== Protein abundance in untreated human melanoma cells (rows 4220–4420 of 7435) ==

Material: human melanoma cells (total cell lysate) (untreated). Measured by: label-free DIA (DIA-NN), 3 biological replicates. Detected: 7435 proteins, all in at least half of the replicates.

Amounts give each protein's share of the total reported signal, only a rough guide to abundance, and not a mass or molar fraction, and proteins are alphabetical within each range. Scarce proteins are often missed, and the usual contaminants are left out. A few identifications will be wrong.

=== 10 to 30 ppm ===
{"gene": "ABCD3", "name": "ATP-binding cassette sub-family D member 3"}
{"gene": "ABTB2", "name": "Ankyrin repeat and BTB/POZ domain-containing protein 2"}
{"gene": "ADA", "name": "Adenosine deaminase"}
{"gene": "ADGB", "name": "Androglobin"}
{"gene": "ADPRH", "name": "ADP-ribosylhydrolase ARH1"}
{"gene": "AFG3L2", "name": "Mitochondrial inner membrane m-AAA protease component AFG3L2"}
{"gene": "AGFG2", "name": "Arf-GAP domain and FG repeat-containing protein 2"}
{"gene": "ALG5", "name": "Dolichyl-phosphate beta-glucosyltransferase"}
{"gene": "AMFR", "name": "E3 ubiquitin-protein ligase AMFR"}
{"gene": "ANKRD13A", "name": "Ankyrin repeat domain-containing protein 13A"}
{"gene": "ARGLU1", "name": "Arginine and glutamate-rich protein 1"}
{"gene": "ARL6", "name": "ADP-ribosylation factor-like protein 6"}
{"gene": "ASF1A", "name": "Histone chaperone ASF1A"}
{"gene": "ASRGL1", "name": "Isoaspartyl peptidase/L-asparaginase"}
{"gene": "ATP5PD", "name": "ATP synthase peripheral stalk subunit d, mitochondrial"}
{"gene": "BCKDHB", "name": "2-oxoisovalerate dehydrogenase subunit beta, mitochondrial"}
{"gene": "BIN1", "name": "Myc box-dependent-interacting protein 1"}
{"gene": "BLOC1S4", "name": "Biogenesis of lysosome-related organelles complex 1 subunit 4"}
{"gene": "BNIP1", "name": "Vesicle transport protein SEC20"}
{"gene": "BNIP2", "name": "BCL2/adenovirus E1B 19 kDa protein-interacting protein 2"}
{"gene": "BOLA1", "name": "BolA-like protein 1"}
{"gene": "BPHL", "name": "Serine hydrolase BPHL"}
{"gene": "CD74", "name": "HLA class II histocompatibility antigen gamma chain"}
{"gene": "CES2", "name": "Cocaine esterase"}
{"gene": "CHAC2", "name": "Glutathione-specific gamma-glutamylcyclotransferase 2"}
{"gene": "CLEC16A", "name": "Protein CLEC16A"}
{"gene": "CLPP", "name": "ATP-dependent Clp protease proteolytic subunit, mitochondrial"}
{"gene": "CSRP2", "name": "Cysteine and glycine-rich protein 2"}
{"gene": "DAB2IP", "name": "Disabled homolog 2-interacting protein"}
{"gene": "DAGLB", "name": "Diacylglycerol lipase-beta"}
{"gene": "DAXX", "name": "Death domain-associated protein 6"}
{"gene": "DDX27", "name": "Probable ATP-dependent RNA helicase DDX27"}
{"gene": "DICER1", "name": "Endoribonuclease Dicer"}
{"gene": "DMXL2", "name": "DmX-like protein 2"}
{"gene": "DPP8", "name": "Dipeptidyl peptidase 8"}
{"gene": "DPYSL4", "name": "Dihydropyrimidinase-related protein 4"}
{"gene": "EEF2K", "name": "Eukaryotic elongation factor 2 kinase"}
{"gene": "ELMO1", "name": "Engulfment and cell motility protein 1"}
{"gene": "EMC10", "name": "ER membrane protein complex subunit 10"}
{"gene": "EMC8", "name": "ER membrane protein complex subunit 8"}
{"gene": "EXTL3", "name": "Exostosin-like 3"}
{"gene": "FAR1", "name": "Fatty acyl-CoA reductase 1"}
{"gene": "FBXO28", "name": "F-box only protein 28"}
{"gene": "FITM2", "name": "Acyl-coenzyme A diphosphatase FITM2"}
{"gene": "FN1", "name": "Fibronectin"}
{"gene": "FUNDC2", "name": "FUN14 domain-containing protein 2"}
{"gene": "FUT8", "name": "Alpha-(1,6)-fucosyltransferase"}
{"gene": "GALNT1", "name": "Polypeptide N-acetylgalactosaminyltransferase 1"}
{"gene": "GFM2", "name": "Ribosome-releasing factor 2, mitochondrial"}
{"gene": "GGA3", "name": "ADP-ribosylation factor-binding protein GGA3"}
{"gene": "GHDC", "name": "GH3 domain-containing protein"}
{"gene": "GID8", "name": "Glucose-induced degradation protein 8 homolog"}
{"gene": "GINS2", "name": "DNA replication complex GINS protein PSF2"}
{"gene": "GNA12", "name": "Guanine nucleotide-binding protein subunit alpha-12"}
{"gene": "GNB1L", "name": "Guanine nucleotide-binding protein subunit beta-like protein 1"}
{"gene": "GNL2", "name": "Nucleolar GTP-binding protein 2"}
{"gene": "GOLGB1", "name": "Golgin subfamily B member 1"}
{"gene": "GPALPP1", "name": "GPALPP motifs-containing protein 1"}
{"gene": "H3-7", "name": "Histone H3-7"}
{"gene": "H6PD", "name": "GDH/6PGL endoplasmic bifunctional protein"}
{"gene": "HDGFL3", "name": "Hepatoma-derived growth factor-related protein 3"}
{"gene": "HIP1", "name": "Huntingtin-interacting protein 1"}
{"gene": "HMG20A", "name": "High mobility group protein 20A"}
{"gene": "HPS6", "name": "BLOC-2 complex member HPS6"}
{"gene": "HSD17B7", "name": "3-keto-steroid reductase/17-beta-hydroxysteroid dehydrogenase 7"}
{"gene": "ICMT", "name": "Protein-S-isoprenylcysteine O-methyltransferase"}
{"gene": "ILRUN", "name": "Protein ILRUN"}
{"gene": "INPP5K", "name": "Inositol polyphosphate 5-phosphatase K"}
{"gene": "ITPRID2", "name": "Protein ITPRID2"}
{"gene": "KANK2", "name": "KN motif and ankyrin repeat domain-containing protein 2"}
{"gene": "KAT6B", "name": "Histone acetyltransferase KAT6B"}
{"gene": "KDM1B", "name": "Lysine-specific histone demethylase 2"}
{"gene": "KIF1C/KIF1B", "name": "Kinesin-like protein KIF1C"}
{"gene": "KLHL11", "name": "Kelch-like protein 11"}
{"gene": "KRR1", "name": "KRR1 small subunit processome component homolog"}
{"gene": "KTI12", "name": "Protein KTI12 homolog"}
{"gene": "LCMT2", "name": "tRNA wybutosine-synthesizing protein 4"}
{"gene": "LDLR", "name": "Low-density lipoprotein receptor"}
{"gene": "LMNB1", "name": "Lamin-B1"}
{"gene": "LOXL4", "name": "Lysyl oxidase homolog 4"}
{"gene": "LRP12", "name": "Low-density lipoprotein receptor-related protein 12"}
{"gene": "LRRC1", "name": "Leucine-rich repeat-containing protein 1"}
{"gene": "LRRC41", "name": "Leucine-rich repeat-containing protein 41"}
{"gene": "MAN2A1", "name": "Alpha-mannosidase 2"}
{"gene": "MAPK8/MAPK9", "name": "Mitogen-activated protein kinase 8"}
{"gene": "MAPKAPK3", "name": "MAP kinase-activated protein kinase 3"}
{"gene": "MBOAT7", "name": "Membrane-bound acylglycerophosphatidylinositol O-acyltransferase MBOAT7"}
{"gene": "MCM3AP", "name": "Germinal-center associated nuclear protein"}
{"gene": "MED29", "name": "Mediator of RNA polymerase II transcription subunit 29"}
{"gene": "METAP2", "name": "Methionine aminopeptidase 2"}
{"gene": "MON1B", "name": "Vacuolar fusion protein MON1 homolog B"}
{"gene": "MPLKIP", "name": "M-phase-specific PLK1-interacting protein"}
{"gene": "MRGBP", "name": "MRG/MORF4L-binding protein"}
{"gene": "MRPL17", "name": "Large ribosomal subunit protein bL17m"}
{"gene": "MRPL38", "name": "Large ribosomal subunit protein mL38"}
{"gene": "MRPL43", "name": "Large ribosomal subunit protein mL43"}
{"gene": "MRPL44", "name": "Large ribosomal subunit protein mL44"}
{"gene": "MRPL9", "name": "Large ribosomal subunit protein bL9m"}
{"gene": "MRPS6", "name": "Small ribosomal subunit protein bS6m"}
{"gene": "MTSS2", "name": "Protein MTSS 2"}
{"gene": "MTTP", "name": "Microsomal triglyceride transfer protein large subunit"}
{"gene": "MYEF2", "name": "Myelin expression factor 2"}
{"gene": "MYO1E", "name": "Unconventional myosin-Ie"}
{"gene": "NAGA", "name": "Alpha-N-acetylgalactosaminidase"}
{"gene": "NAGPA", "name": "N-acetylglucosamine-1-phosphodiester alpha-N-acetylglucosaminidase"}
{"gene": "NAP1L5", "name": "Nucleosome assembly protein 1-like 5"}
{"gene": "NCOR1", "name": "Nuclear receptor corepressor 1"}
{"gene": "NDC80", "name": "Kinetochore protein NDC80 homolog"}
{"gene": "NEDD1", "name": "Protein NEDD1"}
{"gene": "NEIL2", "name": "Endonuclease 8-like 2"}
{"gene": "NEPRO", "name": "Nucleolus and neural progenitor protein"}
{"gene": "NFATC2IP", "name": "NFATC2-interacting protein"}
{"gene": "NMT2/NMT1", "name": "Glycylpeptide N-tetradecanoyltransferase 2"}
{"gene": "NNMT", "name": "Nicotinamide N-methyltransferase"}
{"gene": "NT5E", "name": "5'-nucleotidase"}
{"gene": "NUFIP1", "name": "FMR1-interacting protein NUFIP1"}
{"gene": "NXF1", "name": "Nuclear RNA export factor 1"}
{"gene": "OGFOD3", "name": "2-oxoglutarate and iron-dependent oxygenase domain-containing protein 3"}
{"gene": "ORC4", "name": "Origin recognition complex subunit 4"}
{"gene": "P3H4", "name": "Endoplasmic reticulum protein SC65"}
{"gene": "PARG", "name": "Poly(ADP-ribose) glycohydrolase"}
{"gene": "PBX2", "name": "Pre-B-cell leukemia transcription factor 2"}
{"gene": "PCBP4", "name": "Poly(rC)-binding protein 4"}
{"gene": "PDE3A", "name": "cGMP-inhibited 3',5'-cyclic phosphodiesterase 3A"}
{"gene": "PDE4D", "name": "3',5'-cyclic-AMP phosphodiesterase 4D"}
{"gene": "PDHX", "name": "Pyruvate dehydrogenase protein X component, mitochondrial"}
{"gene": "PGAM5", "name": "Serine/threonine-protein phosphatase PGAM5, mitochondrial"}
{"gene": "PHKG2", "name": "Phosphorylase b kinase gamma catalytic chain, liver/testis isoform"}
{"gene": "PIKFYVE", "name": "1-phosphatidylinositol 3-phosphate 5-kinase"}
{"gene": "PLA2G4A", "name": "Cytosolic phospholipase A2"}
{"gene": "PLEKHG4", "name": "Puratrophin-1"}
{"gene": "PLPP1", "name": "Phospholipid phosphatase 1"}
{"gene": "PMF1", "name": "Polyamine-modulated factor 1"}
{"gene": "PMM1", "name": "Phosphomannomutase 1"}
{"gene": "POLR2D", "name": "DNA-directed RNA polymerase II subunit RPB4"}
{"gene": "PRCC", "name": "Proline-rich protein PRCC"}
{"gene": "PREPL", "name": "Prolyl endopeptidase-like"}
{"gene": "PRKAA2/PRKAA1", "name": "5'-AMP-activated protein kinase catalytic subunit alpha-2"}
{"gene": "PRKRA", "name": "Interferon-inducible double-stranded RNA-dependent protein kinase activator A"}
{"gene": "PRXL2A", "name": "Peroxiredoxin-like 2A"}
{"gene": "PTRH2", "name": "Peptidyl-tRNA hydrolase 2, mitochondrial"}
{"gene": "RAB6B", "name": "Ras-related protein Rab-6B"}
{"gene": "RAP1A", "name": "Ras-related protein Rap-1A"}
{"gene": "RAPGEF1", "name": "Rap guanine nucleotide exchange factor 1"}
{"gene": "RGS22", "name": "Regulator of G-protein signaling 22"}
{"gene": "RIN1", "name": "Ras and Rab interactor 1"}
{"gene": "RIOK1", "name": "Serine/threonine-protein kinase RIO1"}
{"gene": "RIPK2", "name": "Receptor-interacting serine/threonine-protein kinase 2"}
{"gene": "RNF168", "name": "E3 ubiquitin-protein ligase RNF168"}
{"gene": "RNF220", "name": "E3 ubiquitin-protein ligase RNF220"}
{"gene": "ROBO1", "name": "Roundabout homolog 1"}
{"gene": "RPP14", "name": "Ribonuclease P protein subunit p14"}
{"gene": "RRN3", "name": "RNA polymerase I-specific transcription initiation factor RRN3"}
{"gene": "RUSF1", "name": "RUS family member 1"}
{"gene": "SCAMP1", "name": "Secretory carrier-associated membrane protein 1"}
{"gene": "SDF2", "name": "Stromal cell-derived factor 2"}
{"gene": "SFSWAP", "name": "Splicing factor, suppressor of white-apricot homolog"}
{"gene": "SGCD", "name": "Delta-sarcoglycan"}
{"gene": "SHTN1", "name": "Shootin-1"}
{"gene": "SLC12A4", "name": "Solute carrier family 12 member 4"}
{"gene": "SLC2A10", "name": "Solute carrier family 2, facilitated glucose transporter member 10"}
{"gene": "SLC2A3", "name": "Solute carrier family 2, facilitated glucose transporter member 3"}
{"gene": "SLC39A14", "name": "Metal cation symporter ZIP14"}
{"gene": "SLTM", "name": "SAFB-like transcription modulator"}
{"gene": "SMG1", "name": "Serine/threonine-protein kinase SMG1"}
{"gene": "SP100", "name": "Nuclear autoantigen Sp-100"}
{"gene": "SPG11", "name": "Spatacsin"}
{"gene": "SPTLC1", "name": "Serine palmitoyltransferase 1"}
{"gene": "SQLE", "name": "Squalene monooxygenase"}
{"gene": "STAU2", "name": "Double-stranded RNA-binding protein Staufen homolog 2"}
{"gene": "STK4", "name": "Serine/threonine-protein kinase 4"}
{"gene": "STXBP5", "name": "Syntaxin-binding protein 5"}
{"gene": "SUDS3", "name": "Sin3 histone deacetylase corepressor complex component SDS3"}
{"gene": "TACC3", "name": "Transforming acidic coiled-coil-containing protein 3"}
{"gene": "TAOK1", "name": "Serine/threonine-protein kinase TAO1"}
{"gene": "TARBP2", "name": "RISC-loading complex subunit TARBP2"}
{"gene": "TENM3", "name": "Teneurin-3"}
{"gene": "TEP1", "name": "Telomerase protein component 1"}
{"gene": "TLN2", "name": "Talin-2"}
{"gene": "TMEM237", "name": "Transmembrane protein 237"}
{"gene": "TMEM63A", "name": "Mechanosensitive cation channel TMEM63A"}
{"gene": "TMF1", "name": "TATA element modulatory factor"}
{"gene": "TMUB1", "name": "Transmembrane and ubiquitin-like domain-containing protein 1"}
{"gene": "TSPAN4", "name": "Tetraspanin-4"}
{"gene": "TTC33", "name": "Tetratricopeptide repeat protein 33"}
{"gene": "TTN", "name": "Titin"}
{"gene": "TUBGCP6", "name": "Gamma-tubulin complex component 6"}
{"gene": "UBE2F", "name": "NEDD8-conjugating enzyme UBE2F"}
{"gene": "USF2", "name": "Upstream stimulatory factor 2"}
{"gene": "USP11", "name": "Ubiquitin carboxyl-terminal hydrolase 11"}
{"gene": "UTY/KDM6A", "name": "Histone demethylase UTY"}
{"gene": "VCAM1", "name": "Vascular cell adhesion protein 1"}
{"gene": "VIRMA", "name": "Protein virilizer homolog"}
{"gene": "YTHDF1", "name": "YTH domain-containing family protein 1"}
{"gene": "ZDHHC20", "name": "Palmitoyltransferase ZDHHC20"}
{"gene": "ZER1", "name": "Protein zer-1 homolog"}
{"gene": "ZFAND3", "name": "AN1-type zinc finger protein 3"}
{"gene": "ZFYVE26", "name": "Zinc finger FYVE domain-containing protein 26"}
{"gene": "ZNF267", "name": "Zinc finger protein 267"}
{"gene": "ZNFX1", "name": "NFX1-type zinc finger-containing protein 1"}
{"gene": "ZWILCH", "name": "Protein zwilch homolog"}